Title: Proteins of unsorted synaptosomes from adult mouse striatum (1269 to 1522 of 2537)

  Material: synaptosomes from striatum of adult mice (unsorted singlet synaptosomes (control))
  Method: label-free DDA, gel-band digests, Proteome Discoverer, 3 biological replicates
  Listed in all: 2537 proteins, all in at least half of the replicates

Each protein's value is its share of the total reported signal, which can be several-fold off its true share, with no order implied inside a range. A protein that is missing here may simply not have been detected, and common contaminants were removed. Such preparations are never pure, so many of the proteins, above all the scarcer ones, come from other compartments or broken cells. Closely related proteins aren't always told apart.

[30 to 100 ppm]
Short/branched chain specific acyl-CoA dehydrogenase, mitochondrial (Acadsb) [Q9DBL1]: usual location: mitochondrion; Adenylosuccinate lyase (Adsl) [P54822]; Adenylosuccinate synthetase isozyme 2 (Adss2) [P46664]: usual location: cytoplasm and mitochondrion; Ankyrin-3 (Ank3) [G5E8K5]: usual location: cytoplasm and cytoskeleton; AP-3 complex subunit delta-1 (Ap3d1) [O54774]: usual location: cytoplasm and Golgi; Brefeldin A-inhibited guanine nucleotide-exchange protein 1 (Arfgef1) [G3X9K3]: usual location: cytoplasm and perinuclear region; ADP-ribosylation factor-like protein 6-interacting protein 1 (Arl6ip1) [Q9JKW0]: usual location: endomembrane system and endoplasmic reticulum; ADP-ribosylation factor-like protein 8A (Arl8a) [Q8VEH3]: usual location: late endosome membrane and lysosome; Ubiquitin-like modifier-activating enzyme ATG7 (Atg7) [Q9D906]: usual location: cytoplasm and preautophagosomal structure; Charged multivesicular body protein 4b (Chmp4b) [Q9D8B3]: usual location: cytoplasm and cytosol; H(+)/Cl(-) exchange transporter 3 (Clcn3) [P51791]: usual location: cytoplasmic vesicle and secretory vesicle membrane; Cytoplasmic dynein 1 light intermediate chain 2 (Dync1li2) [Q6PDL0]: usual location: cytoplasm and cytoskeleton; Enoyl-CoA delta isomerase 1, mitochondrial (Eci1) [P42125]: usual location: mitochondrion; Exocyst complex component 5 (Exoc5) [Q3TPX4]: usual location: cytoplasm and midbody; FERM, ARHGEF and pleckstrin domain-containing protein 1 (Farp1) [F8VPU2]: usual location: cell membrane and synapse; Gamma-aminobutyric acid receptor subunit beta-1 (Gabrb1) [P50571]: usual location: postsynaptic cell membrane and cell membrane; Gamma-aminobutyric acid receptor subunit beta-3 (Gabrb3) [P63080]: usual location: postsynaptic cell membrane and cell membrane; Glyoxylate reductase/hydroxypyruvate reductase (Grhpr) [Q91Z53]; Guanylate cyclase soluble subunit beta-1 (Gucy1b1) [O54865]: usual location: cytoplasm; Haloacid dehalogenase-like hydrolase domain-containing protein 2 (Hdhd2) [Q3UGR5]; Beta-hexosaminidase subunit beta (Hexb) [P20060]: usual location: lysosome and cytoplasmic vesicle; Huntingtin-interacting protein 1-related protein (Hip1r) [Q9JKY5]: usual location: cytoplasm and perinuclear region; Integral membrane protein 2B (Itm2b) [O89051]: usual location: Golgi and cell membrane; Integral membrane protein 2C (Itm2c) [Q91VK4]: usual location: lysosome and cell membrane; Inositol-trisphosphate 3-kinase A (Itpka) [Q8R071]: usual location: cytoplasm and cytoskeleton; K1H4_HUMAN; Keratin, type II cytoskeletal 7 (Krt7) [Q9DCV7]; Endoplasmic reticulum junction formation protein lunapark (Lnpk) [Q7TQ95]: usual location: endoplasmic reticulum; Alpha-2-macroglobulin receptor-associated protein (Lrpap1) [P55302]: usual location: rough endoplasmic reticulum lumen and endoplasmic reticulum.
Leucine-rich repeat-containing protein 47 (Lrrc47) [Q505F5]; Latexin (Lxn) [P70202]: usual location: cytoplasm; m-AAA protease-interacting protein 1, mitochondrial (Maip1) [Q8BHE8]: usual location: mitochondrion; NAD(P)H-hydrate epimerase (Naxe) [Q8K4Z3]: usual location: mitochondrion and secreted; Neurofilament heavy polypeptide (Nefh) [P19246]: usual location: cytoplasm and cytoskeleton; Ephexin-1 (Ngef) [Q8CHT1]: usual location: cytoplasm and membrane; PDZ and LIM domain protein 5 (Pdlim5) [Q8CI51]: usual location: postsynaptic density and presynapse; PiggyBac transposable element-derived protein 5 (Pgbd5) [D3YZI9]: usual location: nucleus; Phosphoribosyl pyrophosphate synthase-associated protein 1 (Prpsap1) [Q9D0M1]; 26S proteasome non-ATPase regulatory subunit 14 (Psmd14) [O35593]; 26S proteasome non-ATPase regulatory subunit 3 (Psmd3) [P14685]; Ras-related protein Rab-3B (Rab3b) [Q9CZT8]: usual location: cell membrane and Golgi; 2-iminobutanoate/2-iminopropanoate deaminase (Rida) [P52760]: usual location: cytoplasm and nucleus; Ras-related protein R-Ras2 (Rras2) [P62071]: usual location: cell membrane and Golgi; Signal-induced proliferation-associated 1-like protein 1 (Sipa1l1) [Q8C0T5]: usual location: cytoplasm and cytoskeleton; Monocarboxylate transporter 1 (Slc16a1) [P53986]: usual location: cell membrane and basolateral cell membrane; Synaptic vesicular amine transporter (Slc18a2) [Q8BRU6]: usual location: cytoplasmic vesicle and secretory vesicle; Mitochondrial adenyl nucleotide antiporter SLC25A25 (Slc25a25) [A2ASZ8]: usual location: mitochondrion; Sodium- and chloride-dependent glycine transporter 1 (Slc6a9) [P28571]: usual location: cell membrane; Synaptosomal-associated protein 29 (Snap29) [Q9ERB0]: usual location: cytoplasm and Golgi; Nesprin-1 (Syne1) [Q6ZWR6]: usual location: nucleus and cytoplasm; Tubulin-specific chaperone cofactor E-like protein (Tbcel) [Q8C5W3]: usual location: cytoplasm and cytoskeleton; Transmembrane protein 11, mitochondrial (Tmem11) [Q8BK08]: usual location: mitochondrion; Twinfilin-1 (Twf1) [Q91YR1]: usual location: cytoplasm and cytoskeleton; NEDD8-conjugating enzyme Ubc12 (Ube2m) [P61082]; Intermembrane lipid transfer protein VPS13A (Vps13a) [Q5H8C4]: usual location: mitochondrion and endoplasmic reticulum; Wolframin (Wfs1) [P56695]: usual location: endoplasmic reticulum and cytoplasmic vesicle; Serine/threonine-protein kinase WNK2 (Wnk2) [Q3UH66]: usual location: cytoplasm and cell membrane.

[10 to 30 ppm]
Lysophosphatidylserine lipase ABHD12 (Abhd12) [Q99LR1]: usual location: endoplasmic reticulum and mitochondrion; Cytoplasmic aconitate hydratase (Aco1) [P28271]: usual location: cytoplasm and cytosol; Low molecular weight phosphotyrosine protein phosphatase (Acp1) [Q9D358]: usual location: cytoplasm; AarF domain-containing protein kinase 1 (Adck1) [Q9D0L4]: usual location: mitochondrion; Adhesion G protein-coupled receptor B1 (Adgrb1) [Q3UHD1]: usual location: cell membrane and cell projection; Adenosine receptor A2a (Adora2a) [Q60613]: usual location: cell membrane; Arf-GAP domain and FG repeat-containing protein 1 (Agfg1) [Q8K2K6]: usual location: nucleus and cytoplasmic vesicle; Apoptosis-inducing factor 3 (Aifm3) [Q3TY86]: usual location: mitochondrion; Delta-1-pyrroline-5-carboxylate dehydrogenase, mitochondrial (Aldh4a1) [Q8CHT0]: usual location: mitochondrion; Alpha-1,3/1,6-mannosyltransferase ALG2 (Alg2) [Q9DBE8]: usual location: endoplasmic reticulum; Amyloid-beta A4 precursor protein-binding family A member 1 (Apba1) [B2RUJ5]: usual location: cytoplasm and perinuclear region; ADP-ribosylation factor 5 (Arf5) [P84084]: usual location: Golgi and cytoplasm; Rho GTPase-activating protein 32 (Arhgap32) [Q811P8]: usual location: postsynaptic density and cell projection; Acid ceramidase (Asah1) [Q9WV54]: usual location: lysosome and secreted; ATP synthase F(0) complex subunit g, mitochondrial (Atp5mg) [Q9CPQ8]: usual location: mitochondrion; V-type proton ATPase subunit G 1 (Atp6v1g1) [Q9CR51]: usual location: apical cell membrane; B-cell receptor-associated protein 31 (Bcap31) [Q61335]: usual location: endoplasmic reticulum; Serine hydrolase BPHL (Bphl) [Q8R164]: usual location: mitochondrion; BMP/retinoic acid-inducible neural-specific protein 1 (Brinp1) [Q920P3]: usual location: cytoplasm; Complement component 1 Q subcomponent-binding protein, mitochondrial (C1qbp) [O35658]: usual location: mitochondrion and nucleus; Calcyclin-binding protein (Cacybp) [Q9CXW3]: usual location: nucleus and cytoplasm; Calpain small subunit 1 (Capns1) [O88456]: usual location: cytoplasm and cell membrane; Coiled-coil domain-containing protein 127 (Ccdc127) [Q3TC33]; CD81 antigen (Cd81) [P35762]: usual location: cell membrane and basolateral cell membrane; Clusterin (Clu) [Q06890]: usual location: secreted and nucleus; Clavesin-1 (Clvs1) [Q9D4C9]: usual location: Golgi and early endosome membrane.
Ciliary neurotrophic factor receptor subunit alpha (Cntfr) [O88507]: usual location: cell membrane; Contactin-4 (Cntn4) [Q69Z26]: usual location: cell membrane and secreted; Catechol O-methyltransferase domain-containing protein 1 (Comtd1) [Q8BIG7]: usual location: membrane; COP9 signalosome complex subunit 8 (Cops8) [Q8VBV7]: usual location: cytoplasm and nucleus; Ubiquinone biosynthesis monooxygenase COQ6, mitochondrial (Coq6) [Q8R1S0]: usual location: mitochondrion and Golgi; Ubiquinone biosynthesis protein COQ9, mitochondrial (Coq9) [Q8K1Z0]: usual location: mitochondrion; Copine-4 (Cpne4) [Q8BLR2]; Carnitine O-acetyltransferase (Crat) [P47934]: usual location: endoplasmic reticulum and peroxisome; Cysteine-rich protein 2 (Crip2) [Q9DCT8]; Quinone oxidoreductase (Cryz) [P47199]: usual location: cytoplasm; Cold shock domain-containing protein E1 (Csde1) [Q91W50]: usual location: cytoplasm and stress granule; Casein kinase II subunit alpha' (Csnk2a2) [O54833]: usual location: nucleus and cytoplasm; Casein kinase II subunit beta (Csnk2b) [P67871]: usual location: nucleus; Cysteine and glycine-rich protein 1 (Csrp1) [P97315]: usual location: nucleus; Disabled homolog 2-interacting protein (Dab2ip) [Q3UHC7]: usual location: cytoplasm and cell membrane; Dehydrogenase/reductase SDR family member 1 (Dhrs1) [Q99L04]: usual location: endoplasmic reticulum; GTP-binding protein Di-Ras1 (Diras1) [Q91Z61]: usual location: cell membrane; Disks large-associated protein 4 (Dlgap4) [B1AZP2]: usual location: membrane; D(1A) dopamine receptor (Drd1) [Q61616]: usual location: cell membrane and endoplasmic reticulum; Dystrobrevin alpha (Dtna) [Q9D2N4]: usual location: cytoplasm and synapse; Ethylmalonyl-CoA decarboxylase (Echdc1) [Q9D9V3]: usual location: cytoplasm and cytosol; EH domain-containing protein 1 (Ehd1) [Q9WVK4]: usual location: recycling endosome membrane and early endosome membrane; EH domain-containing protein 4 (Ehd4) [Q9EQP2]: usual location: early endosome membrane and recycling endosome membrane; Eukaryotic translation initiation factor 4H (Eif4h) [Q9WUK2]: usual location: cytoplasm and perinuclear region; Eukaryotic translation initiation factor 5A-1 (Eif5a) [P63242]: usual location: cytoplasm and nucleus; EARP and GARP complex-interacting protein 1 (Eipr1) [Q8K0G5]: usual location: Golgi.
Endonuclease domain-containing 1 protein (Endod1) [Q8C522]: usual location: secreted; Ectonucleoside triphosphate diphosphohydrolase 2 (Entpd2) [O55026]: usual location: cell membrane; Ephrin type-B receptor 3 (Ephb3) [P54754]: usual location: cell membrane and cell projection; Epoxide hydrolase 1 (Ephx1) [Q9D379]: usual location: microsome membrane and endoplasmic reticulum; Endoplasmic reticulum-Golgi intermediate compartment protein 1 (Ergic1) [Q9DC16]: usual location: endoplasmic reticulum and Golgi; Exocyst complex component 3 (Exoc3) [Q6KAR6]: usual location: cytoplasm and perinuclear region; Exocyst complex component 4 (Exoc4) [O35382]: usual location: midbody and midbody ring; Fatty acid-binding protein 5 (Fabp5) [Q05816]: usual location: cytoplasm and nucleus; FAS-associated factor 2 (Faf2) [Q3TDN2]: usual location: cytoplasm and lipid droplet; Oxaloacetate tautomerase Fahd2a, mitochondrial (Fahd2a) [Q3TC72]: usual location: mitochondrion; Protein lifeguard 2 (Faim2) [Q8K097]: usual location: cell membrane and membrane raft; Protein FAM131B (Fam131b) [Q3TY60]; Protein FAM177A1 (Fam177a1) [Q8BR63]; Protein FAM210A (Fam210a) [Q8BGY7]: usual location: membrane and mitochondrion; Farnesyl pyrophosphate synthase (Fdps) [Q920E5]: usual location: cytoplasm; Ferrochelatase, mitochondrial (Fech) [P22315]: usual location: mitochondrion; Peptidyl-prolyl cis-trans isomerase FKBP4 (Fkbp4) [P30416]: usual location: cytoplasm and cytosol; Fibronectin type III and SPRY domain-containing protein 1 (Fsd1) [Q7TPM6]: usual location: cytoplasm and cytoskeleton; Gamma-aminobutyric acid receptor-associated protein-like 2 (Gabarapl2) [P60521]: usual location: cytoplasmic vesicle and autophagosome; Gamma-aminobutyric acid receptor subunit gamma-2 (Gabrg2) [P22723]: usual location: postsynaptic cell membrane and cell membrane; Growth arrest-specific protein 7 (Gas7) [Q60780]: usual location: cytoplasm; Guanine nucleotide-binding protein G(I)/G(S)/G(O) subunit gamma-7 (Gng7) [Q61016]: usual location: cell membrane; G-protein coupled receptor 37-like 1 (Gpr37l1) [Q99JG2]: usual location: cell membrane and cell projection; G-protein-signaling modulator 1 (Gpsm1) [Q6IR34]: usual location: cytoplasm and cytosol; Glutamate receptor ionotropic, kainate 2 (Grik2) [P39087]: usual location: cell membrane and postsynaptic cell membrane; Glutamate receptor ionotropic, NMDA 2A (Grin2a) [P35436]: usual location: cell projection and dendritic spine.
Glycogen synthase kinase-3 alpha (Gsk3a) [Q2NL51]; Glutathione synthetase (Gss) [P51855]; Glutathione S-transferase omega-1 (Gsto1) [O09131]: usual location: cytoplasm and cytosol; Haloacid dehalogenase-like hydrolase domain-containing protein 3 (Hdhd3) [Q9CYW4]; Heme oxygenase 2 (Hmox2) [O70252]: usual location: microsome membrane and endoplasmic reticulum; Hippocalcin-like protein 4 (Hpcal4) [Q8BGZ1]; Immunoglobulin superfamily member 21 (Igsf21) [Q7TNR6]: usual location: postsynaptic cell membrane; Inositol polyphosphate 1-phosphatase (Inpp1) [P49442]; Integrin alpha-V (Itgav) [P43406]: usual location: cell membrane and cell junction; Inosine triphosphate pyrophosphatase (Itpa) [Q9D892]: usual location: cytoplasm; Kalirin (Kalrn) [A2CG49]: usual location: cytoplasm and cytoskeleton; A-type voltage-gated potassium channel KCND2 (Kcnd2) [Q9Z0V2]: usual location: cell membrane and cell projection; Keratin, type II cytoskeletal 8 (Krt8) [P11679]: usual location: cytoplasm and nucleus; Plastin-2 (Lcp1) [Q61233]: usual location: cytoplasm and cytoskeleton; Leucine-rich repeat transmembrane neuronal protein 3 (Lrrtm3) [Q8BZ81]: usual location: cell membrane and postsynaptic cell membrane; Acyl-protein thioesterase 1 (Lypla1) [P97823]: usual location: cytoplasm and cell membrane; Serine/threonine-protein kinase MARK2 (Mark2) [Q05512]: usual location: cell membrane and lateral cell membrane; S-adenosylmethionine synthase isoform type-2 (Mat2a) [Q3THS6]; Acyl-coenzyme A thioesterase MBLAC2 (Mblac2) [Q8BL86]: usual location: endoplasmic reticulum and cell membrane; Methylcrotonoyl-CoA carboxylase beta chain, mitochondrial (Mccc2) [Q3ULD5]: usual location: mitochondrion; MAGUK p55 subfamily member 3 (Mpp3) [O88910]: usual location: apical cell membrane and cell membrane; ATP synthase F(0) complex subunit 8 (Mtatp8) [P03930]: usual location: mitochondrion; Unconventional myosin-VI (Myo6) [Q64331]: usual location: Golgi and nucleus; Nucleosome assembly protein 1-like 1 (Nap1l1) [P28656]: usual location: nucleus and cytoplasm; Neurocalcin-delta (Ncald) [Q91X97]; F-box only protein 50 (Nccrp1) [G3X9C2]: usual location: cytoplasm.
Neurofibromin (Nf1) [Q04690]: usual location: nucleus and nucleolus; NIF3-like protein 1 (Nif3l1) [Q9EQ80]: usual location: cytoplasm and nucleus; Omega-amidase NIT2 (Nit2) [Q9JHW2]: usual location: cytoplasm; Neurolysin, mitochondrial (Nln) [Q91YP2]: usual location: mitochondrion and cytoplasm; Nitric oxide synthase 1 (Nos1) [Q9Z0J4]: usual location: cell membrane and sarcolemma; GTPase NRas (Nras) [P08556]: usual location: cell membrane and Golgi; Netrin-G1 (Ntng1) [Q8R4G0]: usual location: cell membrane; NT-3 growth factor receptor (Ntrk3) [Q6VNS1]: usual location: membrane; Diphosphoinositol polyphosphate phosphohydrolase 1 (Nudt3) [Q9JI46]: usual location: cytoplasm and nucleus; Numb-like protein (Numbl) [O08919]: usual location: cytoplasm; Obg-like ATPase 1 (Ola1) [Q9CZ30]: usual location: cytoplasm and nucleus; Noelin-2 (Olfm2) [Q8BM13]: usual location: secreted and synapse; Optic atrophy 3 protein homolog (Opa3) [Q505D7]: usual location: mitochondrion; Serine/threonine-protein kinase PAK 2 (Pak2) [Q8CIN4]: usual location: cytoplasm and nucleus; Serine/threonine-protein kinase PAK 3 (Pak3) [Q61036]: usual location: cytoplasm; Phosphoenolpyruvate carboxykinase [GTP], mitochondrial (Pck2) [Q8BH04]: usual location: mitochondrion; Protein disulfide-isomerase A6 (Pdia6) [Q922R8]: usual location: endoplasmic reticulum and cell membrane; [Pyruvate dehydrogenase [acetyl-transferring]]-phosphatase 1, mitochondrial (Pdp1) [Q3UV70]: usual location: mitochondrion; PRKCA-binding protein (Pick1) [Q62083]: usual location: cytoplasm and perinuclear region; PITH domain-containing protein 1 (Pithd1) [Q8BWR2]: usual location: cytoplasm; 1-phosphatidylinositol 4,5-bisphosphate phosphodiesterase gamma-1 (Plcg1) [Q62077]: usual location: cell projection and lamellipodium; Phospholipid phosphatase-related protein type 1 (Plppr1) [Q8BFZ2]: usual location: cell membrane and cell projection; Plexin-B1 (Plxnb1) [Q8CJH3]: usual location: cell membrane; Phosphomannomutase 1 (Pmm1) [O35621]: usual location: cytoplasm; Peptidyl-prolyl cis-trans isomerase B (Ppib) [P24369]: usual location: endoplasmic reticulum and melanosome; Protein phosphatase 1E (Ppm1e) [Q80TL0]: usual location: nucleus and cytoplasm.
Protein phosphatase 1F (Ppm1f) [Q8CGA0]; Serine/threonine-protein phosphatase PP1-gamma catalytic subunit (Ppp1cc) [P63087]: usual location: cytoplasm and nucleus; PRA1 family protein 2 (Praf2) [Q9JIG8]: usual location: endosome membrane; Prostamide/prostaglandin F synthase (Prxl2b) [Q9DB60]: usual location: cytoplasm and cytosol; Proteasome subunit alpha type-2 (Psma2) [P49722]: usual location: cytoplasm and nucleus; 26S proteasome non-ATPase regulatory subunit 5 (Psmd5) [Q8BJY1]; Prostaglandin E synthase 3 (Ptges3) [Q9R0Q7]: usual location: cytoplasm; Pyrroline-5-carboxylate reductase 2 (Pycr2) [Q922Q4]: usual location: cytoplasm and mitochondrion; Glycogen phosphorylase, muscle form (Pygm) [Q9WUB3]; Ras-related protein Rab-39B (Rab39b) [Q8BHC1]: usual location: cell membrane and cytoplasmic vesicle membrane; Rab3 GTPase-activating protein catalytic subunit (Rab3gap1) [Q80UJ7]: usual location: cytoplasm and endoplasmic reticulum; Ras-related protein Rab-4A (Rab4a) [P56371]: usual location: membrane and cytoplasm; Arginine--tRNA ligase, cytoplasmic (Rars1) [Q9D0I9]: usual location: cytoplasm and cytosol; GTP-binding protein Rheb (Rheb) [Q921J2]: usual location: endomembrane system and lysosome; Large ribosomal subunit protein uL10 (Rplp0) [P14869]: usual location: nucleus and cytoplasm; Dolichyl-diphosphooligosaccharide--protein glycosyltransferase subunit 2 (Rpn2) [Q9DBG6]: usual location: endoplasmic reticulum; Protein S100-A14 (S100a14) [Q9D2Q8]: usual location: cytoplasm; Small COPII coat GTPase SAR1B (Sar1b) [Q9CQC9]: usual location: endoplasmic reticulum and Golgi; Serine--tRNA ligase, cytoplasmic (Sars1) [P26638]: usual location: cytoplasm and nucleus; Epimerase family protein SDR39U1 (Sdr39u1) [Q5M8N4]; Protein transport protein Sec23A (Sec23a) [Q01405]: usual location: cytoplasmic vesicle and copii-coated vesicle membrane; Protein transport protein Sec61 subunit alpha isoform 1 (Sec61a1) [P61620]: usual location: endoplasmic reticulum; Septin-4 (Septin4) [P28661]: usual location: cytoplasm and cell projection; Small G protein signaling modulator 1 (Sgsm1) [Q8BPQ7]: usual location: Golgi and cytoplasm; Small glutamine-rich tetratricopeptide repeat-containing protein alpha (Sgta) [Q8BJU0]: usual location: cytoplasm and nucleus; Endophilin-A2 (Sh3gl1) [Q62419]: usual location: cytoplasm and early endosome membrane.
S-phase kinase-associated protein 1 (Skp1) [Q9WTX5]; Mitochondrial coenzyme A transporter SLC25A42 (Slc25a42) [Q8R0Y8]: usual location: mitochondrion; Solute carrier family 25 member 44 (Slc25a44) [Q8BGF9]: usual location: mitochondrion; Long-chain fatty acid transport protein 4 (Slc27a4) [Q91VE0]: usual location: endoplasmic reticulum; Solute carrier family 2, facilitated glucose transporter member 1 (Slc2a1) [P17809]: usual location: cell membrane and photoreceptor inner segment; Proton myo-inositol cotransporter (Slc2a13) [Q3UHK1]: usual location: cell membrane; Sarcolemmal membrane-associated protein (Slmap) [Q3URD3]: usual location: cell membrane and sarcolemma; Sorbin and SH3 domain-containing protein 1 (Sorbs1) [Q62417]: usual location: cell junction and adherens junction; Sorbitol dehydrogenase (Sord) [Q64442]: usual location: mitochondrion and cell projection; Spermidine synthase (Srm) [Q64674]; Serine/threonine-protein kinase 24 (Stk24) [Q99KH8]: usual location: cytoplasm and nucleus; Stomatin-like protein 2, mitochondrial (Stoml2) [Q99JB2]: usual location: cell membrane and mitochondrion; Syntaxin-6 (Stx6) [Q9JKK1]: usual location: Golgi and recycling endosome membrane; Sulfotransferase 4A1 (Sult4a1) [P63046]: usual location: cytoplasm; Synaptoporin (Synpr) [Q8BGN8]: usual location: cytoplasmic vesicle and secretory vesicle; Protein TANC2 (Tanc2) [A2A690]: usual location: cell projection and dendritic spine; Tectonin beta-propeller repeat-containing protein 1 (Tecpr1) [Q80VP0]: usual location: cytoplasmic vesicle and autophagosome membrane; Threonine synthase-like 1 (Thnsl1) [Q8BH55]; Mitochondrial import inner membrane translocase subunit Tim23 (Timm23) [Q9WTQ8]: usual location: mitochondrion; Tight junction protein 1 (Tjp1) [P39447]: usual location: cell membrane and cell junction; Transmembrane emp24 domain-containing protein 9 (Tmed9) [Q99KF1]: usual location: endoplasmic reticulum and Golgi; Transmembrane protein 33 (Tmem33) [Q9CR67]: usual location: endoplasmic reticulum and melanosome; Transportin-3 (Tnpo3) [Q6P2B1]: usual location: nucleus and cytoplasm; Tenascin-R (Tnr) [Q8BYI9]: usual location: secreted and extracellular space; Tumor protein D54 (Tpd52l2) [Q9CYZ2]; Tubulin polymerization-promoting protein family member 3 (Tppp3) [Q9CRB6]: usual location: cytoplasm and cytoskeleton.
Translationally-controlled tumor protein (Tpt1) [P63028]: usual location: cytoplasm; Trafficking protein particle complex subunit 3 (Trappc3) [O55013]: usual location: Golgi and endoplasmic reticulum; Trafficking protein particle complex subunit 9 (Trappc9) [Q3U0M1]: usual location: Golgi and endoplasmic reticulum; Tripartite motif-containing protein 2 (Trim2) [Q9ESN6]: usual location: cytoplasm; Tripartite motif-containing protein 3 (Trim3) [Q9R1R2]: usual location: cytoplasm and early endosome; Protein tweety homolog 3 (Ttyh3) [Q6P5F7]: usual location: cell membrane; General vesicular transport factor p115 (Uso1) [Q9Z1Z0]: usual location: cytoplasm and cytosol; Deubiquitinating protein VCPIP1 (Vcpip1) [Q8CDG3]: usual location: nucleus and cytoplasm; Vacuolar protein sorting-associated protein 29 (Vps29) [Q9QZ88]: usual location: cytoplasm and membrane; von Willebrand factor A domain-containing protein 5A (Vwa5a) [Q99KC8]; von Willebrand factor A domain-containing protein 8 (Vwa8) [Q8CC88]: usual location: mitochondrion; Actin nucleation-promoting factor WASL (Wasl) [Q91YD9]: usual location: cytoplasm and cytoskeleton; WW domain-binding protein 2 (Wbp2) [P97765]: usual location: cytoplasm and nucleus; WW domain-containing oxidoreductase (Wwox) [Q91WL8]: usual location: cytoplasm and nucleus; Zinc finger FYVE domain-containing protein 1 (Zfyve1) [Q810J8]: usual location: Golgi and endoplasmic reticulum.